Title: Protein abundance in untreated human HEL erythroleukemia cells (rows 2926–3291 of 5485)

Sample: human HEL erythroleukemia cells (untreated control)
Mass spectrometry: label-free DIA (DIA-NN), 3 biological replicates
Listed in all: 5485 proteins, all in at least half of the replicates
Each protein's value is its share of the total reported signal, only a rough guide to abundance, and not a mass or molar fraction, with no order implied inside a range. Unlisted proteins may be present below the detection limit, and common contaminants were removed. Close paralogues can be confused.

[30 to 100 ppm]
Gene	Protein name
A0A5C2GJT5	IG c488_light_IGKV3-15_IGKJ1
AAAS	Aladin
AAMP	Angio-associated migratory cell protein
AATF	Protein AATF
ABCB10	ATP-binding cassette sub-family B member 10, mitochondrial
ABCC1	Multidrug resistance-associated protein 1
ABCF3	ATP-binding cassette sub-family F member 3
ABI2	Abl interactor 2
ACBD3	Golgi resident protein GCP60
ACOT11	Acyl-coenzyme A thioesterase 11
ACOT8	Acyl-coenzyme A thioesterase 8
ACP2	Lysosomal acid phosphatase
ACSS1	Acetyl-coenzyme A synthetase 2-like, mitochondrial
ACSS2	Acetyl-coenzyme A synthetase, cytoplasmic
ACYP1	Acylphosphatase-1
ADNP	Activity-dependent neuroprotector homeobox protein
AFG1L	AFG1-like ATPase
AGL	Glycogen debranching enzyme
ALG1	Chitobiosyldiphosphodolichol beta-mannosyltransferase
ANAPC5	Anaphase-promoting complex subunit 5
ANKLE2	Ankyrin repeat and LEM domain-containing protein 2
ANO10	Anoctamin-10
AP2A2	AP-2 complex subunit alpha-2
AP2S1	AP-2 complex subunit sigma
AP3M1	AP-3 complex subunit mu-1
APLP2	Amyloid beta precursor like protein 2
APOOL	MICOS complex subunit MIC27
ARFGAP2	ADP-ribosylation factor GTPase-activating protein 2
ARFIP2	Arfaptin-2
ARHGAP45	Rho GTPase-activating protein 45
ARHGAP6	Rho GTPase-activating protein 6
ARL15	ADP-ribosylation factor-like protein 15
ARPC5L	Actin-related protein 2/3 complex subunit 5-like protein
ASCC3	Activating signal cointegrator 1 complex subunit 3
ASPSCR1	Tether containing UBX domain for GLUT4
ATG5	Autophagy protein 5
ATL2	Atlastin-2
ATP5MJ	ATP synthase F(0) complex subunit j, mitochondrial
ATP6AP2	Renin receptor
BACC1	BPTF-associated chromatin complex component 1
BIRC6	Dual E2 ubiquitin-conjugating enzyme/E3 ubiquitin-protein ligase BIRC6
BLTP3A	Bridge-like lipid transfer protein family member 3A
BNIP1	Vesicle transport protein SEC20
BRD4	Bromodomain-containing protein 4
CACNB3	Voltage-dependent L-type calcium channel subunit beta-3
CAPN15	Calpain-15
CARS2	Probable cysteine--tRNA ligase, mitochondrial
CASP1	Caspase-1
CAVIN1	Caveolae-associated protein 1
CBFA2T3	Protein CBFA2T3
CBLL1	E3 ubiquitin-protein ligase Hakai
CCDC134	Coiled-coil domain-containing protein 134
CCDC22	Coiled-coil domain-containing protein 22
CD320	CD320 antigen
CD37	Leukocyte antigen CD37
CD46	Membrane cofactor protein
CD59	CD59 glycoprotein
CD81	CD81 antigen
CDCA5	Sororin
CDK19	Cyclin-dependent kinase 19
CDK5	Cyclin-dependent kinase 5
CDK5RAP2	CDK5 regulatory subunit-associated protein 2
CDK5RAP3	CDK5 regulatory subunit-associated protein 3
CERS2	Ceramide synthase 2
CHAF1A	Chromatin assembly factor 1 subunit A
CHD1	Chromodomain-helicase-DNA-binding protein 1
CHD3	Chromodomain-helicase-DNA-binding protein 3
CHD8	Chromodomain-helicase-DNA-binding protein 8
CHID1	Chitinase domain-containing protein 1
CHURC1	Protein Churchill
CIAO2B	Cytosolic iron-sulfur assembly component 2B
CLU	Clusterin
CMC2	COX assembly mitochondrial protein 2 homolog
CNOT11	CCR4-NOT transcription complex subunit 11
CNST	Consortin
COLGALT1	Procollagen galactosyltransferase 1
COMP	Cartilage oligomeric matrix protein
COQ5	2-methoxy-6-polyprenyl-1,4-benzoquinol methylase, mitochondrial
COX7A2L	Cytochrome c oxidase subunit 7A2-like, mitochondrial
CRIP2	Cysteine-rich protein 2
CRYZL1	Quinone oxidoreductase-like protein 1
CTDSPL2	CTD small phosphatase-like protein 2
CUL4B	Cullin-4B
CWC22	Pre-mRNA-splicing factor CWC22 homolog
CYP51A1	Lanosterol 14-alpha demethylase
DAXX	Death domain-associated protein 6
DBT	Lipoamide acyltransferase component of branched-chain alpha-keto acid dehydrogenase complex, mitochondrial
DCAF1	DDB1- and CUL4-associated factor 1
DCTN4	Dynactin subunit 4
DDX49	Probable ATP-dependent RNA helicase DDX49
DEF6	Differentially expressed in FDCP 6 homolog
DGKA	Diacylglycerol kinase alpha
DHX37	Probable ATP-dependent RNA helicase DHX37
DIS3L2	DIS3-like exonuclease 2
DMAP1	DNA methyltransferase 1-associated protein 1
DNAAF5	Dynein axonemal assembly factor 5
DNAJC1	DnaJ homolog subfamily C member 1
DNAJC13	DnaJ homolog subfamily C member 13
DNAJC19	Mitochondrial import inner membrane translocase subunit TIM14
DNAJC6	Auxilin
DSCC1	Sister chromatid cohesion protein DCC1
DTD1	D-aminoacyl-tRNA deacylase 1
DTX3L	E3 ubiquitin-protein ligase DTX3L
DUSP3	Dual specificity protein phosphatase 3
DYNLRB1	Dynein light chain roadblock-type 1
EFHD2	EF-hand domain-containing protein D2
EHD3	EH domain-containing protein 3
EI24	Etoposide-induced protein 2.4 homolog
EIF1AD	Probable RNA-binding protein EIF1AD
EIPR1	EARP and GARP complex-interacting protein 1
ELMOD2	ELMO domain-containing protein 2
EMC2	ER membrane protein complex subunit 2
EMC4	ER membrane protein complex subunit 4
EP300	Histone acetyltransferase p300
ERAL1	GTPase Era, mitochondrial
ERLIN1	Erlin-1
ESF1	ESF1 homolog
EXOC4	Exocyst complex component 4
EXOSC5	Exosome complex component RRP46
EXOSC9	Exosome complex component RRP45
FAHD1	Oxaloacetate tautomerase FAHD1, mitochondrial
FAM118B	Protein FAM118B
FAM120A	Constitutive coactivator of PPAR-gamma-like protein 1
FAM50A	Protein FAM50A
FANCD2	Fanconi anemia group D2 protein
FBLN1	Fibulin-1
FCF1	rRNA-processing protein FCF1 homolog
FCGR2A	Low affinity immunoglobulin gamma Fc region receptor II-a
FTSJ1	tRNA (cytidine(32)/guanosine(34)-2'-O)-methyltransferase
GBP4	Guanylate-binding protein 4
GCHFR	GTP cyclohydrolase 1 feedback regulatory protein
GGA2	ADP-ribosylation factor-binding protein GGA2
GINS3	DNA replication complex GINS protein PSF3
GLB1	Beta-galactosidase
GLRX5	Glutaredoxin-related protein 5, mitochondrial
GNAS	Guanine nucleotide-binding protein G(s) subunit alpha isoforms short
GNE	Bifunctional UDP-N-acetylglucosamine 2-epimerase/N-acetylmannosamine kinase
GNG8	Guanine nucleotide-binding protein G(I)/G(S)/G(O) subunit gamma-8
GNPDA2	Glucosamine-6-phosphate deaminase 2
GOLIM4	Golgi integral membrane protein 4
GPAT4	Glycerol-3-phosphate acyltransferase 4
GPHN	Gephyrin
GSE1	Genetic suppressor element 1
GTF2A1	Transcription initiation factor IIA subunit 1
GUK1	Guanylate kinase
GUSB	Beta-glucuronidase
HBQ1	Hemoglobin subunit theta-1
HDAC6	Protein deacetylase HDAC6
HDGFL2	Hepatoma-derived growth factor-related protein 2
HIBADH	3-hydroxyisobutyrate dehydrogenase, mitochondrial
HIRIP3	HIRA-interacting protein 3
HMG20A	High mobility group protein 20A
HMGN4	High mobility group nucleosome-binding domain-containing protein 4
IBA57	Iron-sulfur cluster assembly factor IBA57, mitochondrial
IDE	Insulin-degrading enzyme
IGL@	IGL@ protein
IKBIP	Inhibitor of nuclear factor kappa-B kinase-interacting protein
IKZF1	DNA-binding protein Ikaros
INTS13	Integrator complex subunit 13
INTS3	Integrator complex subunit 3
ITGA5	Integrin alpha-5
JAK2	Tyrosine-protein kinase JAK2
KCTD15	BTB/POZ domain-containing protein KCTD15
KIF22	Kinesin-like protein KIF22
KLC4	Kinesin light chain 4
KTI12	Protein KTI12 homolog
LANCL2	LanC-like protein 2
LARP7	La-related protein 7
LARS2	Leucine--tRNA ligase, mitochondrial
LDAH	Lipid droplet-associated hydrolase
LENG9	Leukocyte receptor cluster member 9
LMAN2L	VIP36-like protein
LMTK2	Serine/threonine-protein kinase LMTK2
LNPEP	Leucyl-cystinyl aminopeptidase
LRRC40	Leucine-rich repeat-containing protein 40
LTBP4	Latent-transforming growth factor beta-binding protein 4
LUZP1	Leucine zipper protein 1
MAD1L1	Mitotic spindle assembly checkpoint protein MAD1
MAP3K20	Mitogen-activated protein kinase kinase kinase 20
MBD3	Methyl-CpG-binding domain protein 3
MEA1	Male-enhanced antigen 1
MEF2C	Myocyte-specific enhancer factor 2C
METTL13	eEF1A lysine and N-terminal methyltransferase
MFN2	Mitofusin-2
MGAT2	Alpha-1,6-mannosyl-glycoprotein 2-beta-N-acetylglucosaminyltransferase
MICOS13	MICOS complex subunit MIC13
MLLT11	Protein AF1q
MOB3A	MOB kinase activator 3A
MORC2	ATPase MORC2
MRFAP1	MORF4 family-associated protein 1
MRPL18	Large ribosomal subunit protein uL18m
MRPL39	Large ribosomal subunit protein mL39
MRPS9	Small ribosomal subunit protein uS9m
MTCH1	Mitochondrial carrier homolog 1
MYL3	Myosin light chain 3
NABP2	SOSS complex subunit B1
NBEAL2	Neurobeachin-like protein 2
NBN	Nibrin
NCBP2AS2	Protein NCBP2AS2
NCKAP1	Nck-associated protein 1
NCKAP1L	Nck-associated protein 1-like
NDC80	Kinetochore protein NDC80 homolog
NDUFA12	NADH dehydrogenase [ubiquinone] 1 alpha subcomplex subunit 12
NDUFA6	NADH dehydrogenase [ubiquinone] 1 alpha subcomplex subunit 6
NDUFB4	NADH dehydrogenase [ubiquinone] 1 beta subcomplex subunit 4
NDUFB9	NADH dehydrogenase [ubiquinone] 1 beta subcomplex subunit 9
NELFCD	Negative elongation factor C/D
NEMF	Ribosome quality control complex subunit NEMF
NFKB1	Nuclear factor NF-kappa-B p105 subunit
NHEJ1	Non-homologous end-joining factor 1
NIPSNAP3A	Protein NipSnap homolog 3A
NKRF	NF-kappa-B-repressing factor
NR2F2	COUP transcription factor 2
NRBP1	Nuclear receptor-binding protein
NT5C3A	Cytosolic 5'-nucleotidase 3A
ORC4	Origin recognition complex subunit 4
OS9	Protein OS-9
OSBPL8	Oxysterol-binding protein-related protein 8
PDE12	2',5'-phosphodiesterase 12
PELO	Protein pelota homolog
PFDN4	Prefoldin subunit 4
PFN2	Profilin-2
PIGT	GPI-anchor transamidase component PIGT
PIH1D1	PIH1 domain-containing protein 1
PIK3C3	Phosphatidylinositol 3-kinase catalytic subunit type 3
PIK3R4	Phosphoinositide 3-kinase regulatory subunit 4
PIP4K2B	Phosphatidylinositol 5-phosphate 4-kinase type-2 beta
PLCB2	1-phosphatidylinositol 4,5-bisphosphate phosphodiesterase beta-2
PLCB3	1-phosphatidylinositol 4,5-bisphosphate phosphodiesterase beta-3
PLD3	5'-3' exonuclease PLD3
PLEKHA5	Pleckstrin homology domain-containing family A member 5
PLIN2	Perilipin-2
PNKD	Probable thioesterase PNKD
POGLUT3	Protein O-glucosyltransferase 3
POGZ	Pogo transposable element with ZNF domain
POLR2G	DNA-directed RNA polymerase II subunit RPB7
POP7	Ribonuclease P protein subunit p20
PPP2CB	Serine/threonine-protein phosphatase 2A catalytic subunit beta isoform
PPP2R5E	Serine/threonine-protein phosphatase 2A 56 kDa regulatory subunit epsilon isoform
PRP4K	Serine/threonine-protein kinase PRP4 homolog
PSMG2	Proteasome assembly chaperone 2
PTGR2	Prostaglandin reductase 2
PTK2B	Protein-tyrosine kinase 2-beta
PUM2	Pumilio homolog 2
Q96DP0	NADH dehydrogenase [ubiquinone] flavoprotein 3, mitochondrial
QRICH1	Transcriptional regulator QRICH1
QTRT1	Queuine tRNA-ribosyltransferase catalytic subunit 1
RAB13	Ras-related protein Rab-13
RAB23	Ras-related protein Rab-23
RAB32	Ras-related protein Rab-32
RAB9A	Ras-related protein Rab-9A
RABGEF1	Rab5 GDP/GTP exchange factor
RAP1GDS1	Rap1 GTPase-GDP dissociation stimulator 1
RBM27	RNA-binding protein 27
RBPJ	Recombining binding protein suppressor of hairless
RFT1	Man(5)GlcNAc(2)-PP-dolichol translocation protein RFT1
RHEB	GTP-binding protein Rheb
RIC8A	Chaperone Ric-8A
RMDN1	Regulator of microtubule dynamics protein 1
RNASEH2C	Ribonuclease H2 subunit C
RPF1	Ribosome production factor 1
RPF2	Ribosome production factor 2 homolog
RPTOR	Regulatory-associated protein of mTOR
RRAGB/RRAGA	Ras-related GTP-binding protein B
RTF2	Replication termination factor 2
RWDD4	RWD domain-containing protein 4
RYBP	RING1 and YY1-binding protein
SAP130	Histone deacetylase complex subunit SAP130
SAP30BP	SAP30-binding protein
SBNO1	Protein strawberry notch homolog 1
SCAMP1	Secretory carrier-associated membrane protein 1
SCPEP1	Retinoid-inducible serine carboxypeptidase
SCYL1	N-terminal kinase-like protein
SDF4	45 kDa calcium-binding protein
SEPTIN8	Septin-8
SETD3	Actin-histidine N-methyltransferase
SGF29	SAGA-associated factor 29
SH3GL1	Endophilin-A2
SKAP2	Src kinase-associated phosphoprotein 2
SLC25A15	Mitochondrial ornithine transporter 1
SLC30A7	Zinc transporter 7
SLC33A1	Acetyl-coenzyme A transporter 1
SLC4A1AP	Kanadaptin
SMAD4	Mothers against decapentaplegic homolog 4
SMC6	Structural maintenance of chromosomes protein 6
SMN1	Survival motor neuron protein
SMPDL3B	Acid sphingomyelinase-like phosphodiesterase 3b
SOAT1	Sterol O-acyltransferase 1
SP3	Transcription factor Sp3
SPAG7	Sperm-associated antigen 7
SPARC	SPARC
SPAST	Spastin
SPINT2	Kunitz-type protease inhibitor 2
SRA1	Steroid receptor RNA activator 1
SRFBP1	Serum response factor-binding protein 1
SRP19	Signal recognition particle 19 kDa protein
STAMBP	STAM-binding protein
STRN4	Striatin-4
SUGP1	SURP and G-patch domain-containing protein 1
SURF2	Surfeit locus protein 2
SZRD1	SUZ RNA-binding domain-containing
TAB1	TGF-beta-activated kinase 1 and MAP3K7-binding protein 1
TAOK3	Serine/threonine-protein kinase TAO3
TARS2	Threonine--tRNA ligase, mitochondrial
TBC1D24	TBC1 domain family member 24
TES	Testin
TEX10	Testis-expressed protein 10
TFPI	Tissue factor pathway inhibitor
TFR2	Transferrin receptor protein 2
TGFB1	Transforming growth factor beta-1 proprotein
THBS1	Thrombospondin-1
THEM4	Acyl-coenzyme A thioesterase THEM4
TLE3	Transducin-like enhancer protein 3
TMED1	Transmembrane emp24 domain-containing protein 1
TMEM160	Transmembrane protein 160
TMEM192	Transmembrane protein 192
TMEM201	Transmembrane protein 201
TMEM263	Transmembrane protein 263
TMUB1	Transmembrane and ubiquitin-like domain-containing protein 1
TNIK	TRAF2 and NCK-interacting protein kinase
TP53BP1	TP53-binding protein 1
TPCN1	Two pore channel protein 1
TPRKB	EKC/KEOPS complex subunit TPRKB
TRAF2	TNF receptor-associated factor 2
TRAF4	TNF receptor-associated factor 4
TRAPPC5	Trafficking protein particle complex subunit 5
TRIAP1	TP53-regulated inhibitor of apoptosis 1
TRIM58	E3 ubiquitin-protein ligase TRIM58
TRIM65	E3 ubiquitin-protein ligase TRIM65
TRIP12	E3 ubiquitin-protein ligase TRIP12
TRNT1	CCA tRNA nucleotidyltransferase 1, mitochondrial
TTC5	Tetratricopeptide repeat protein 5
TTK	Dual specificity protein kinase TTK
TXNL4A	Thioredoxin-like protein 4A
UBAC1	Ubiquitin-associated domain-containing protein 1
UBE2Q1	Ubiquitin-conjugating enzyme E2 Q1
UBR5	E3 ubiquitin-protein ligase UBR5
UCK2	Uridine-cytidine kinase 2
UQCC6	Ubiquinol-cytochrome c reductase complex assembly factor 6
URB2	Unhealthy ribosome biogenesis protein 2 homolog
USP36	Ubiquitin carboxyl-terminal hydrolase 36
USP4	Ubiquitin carboxyl-terminal hydrolase 4
USP8	Ubiquitin carboxyl-terminal hydrolase 8
UTP20	Small subunit processome component 20 homolog
UTP23	rRNA-processing protein UTP23 homolog
UTP4	U3 small nucleolar RNA-associated protein 4 homolog
VAC14	Protein VAC14 homolog
VIRMA	Protein virilizer homolog
VPS16	Vacuolar protein sorting-associated protein 16 homolog
VTI1A	Vesicle transport through interaction with t-SNAREs homolog 1A
VTI1B	Vesicle transport through interaction with t-SNAREs homolog 1B
WASHC3	WASH complex subunit 3
WDR11	WD repeat-containing protein 11
WDR26	WD repeat-containing protein 26
WDR55	WD repeat-containing protein 55
WRAP53	Telomerase Cajal body protein 1
XRCC4	DNA repair protein XRCC4
YRDC	Threonylcarbamoyl-AMP synthase
ZC3H8	Zinc finger CCCH domain-containing protein 8
ZC3HC1	Zinc finger C3HC-type protein 1
ZCRB1	Zinc finger CCHC-type and RNA-binding motif-containing protein 1
ZFPL1	Zinc finger protein-like 1
ZMIZ1	Zinc finger MIZ domain-containing protein 1
ZMYM4	Zinc finger MYM-type protein 4
ZNF512	Zinc finger protein 512
ZWINT	Outer kinetochore KNL1 complex subunit ZWINT